## Daphnia magna APZ42_012418 – 1-acyl-sn-glycerol-3-phosphate acyltransferase delta [A0A162RU15]

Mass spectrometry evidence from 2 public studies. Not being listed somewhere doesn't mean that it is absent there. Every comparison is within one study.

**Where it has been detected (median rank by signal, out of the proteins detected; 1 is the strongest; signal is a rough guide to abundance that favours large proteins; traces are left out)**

gut; #870 of 5000 (1 study)
whole body; #1300 of 4400 (1 study)
whole organism; #1000 of 2300 (1 study)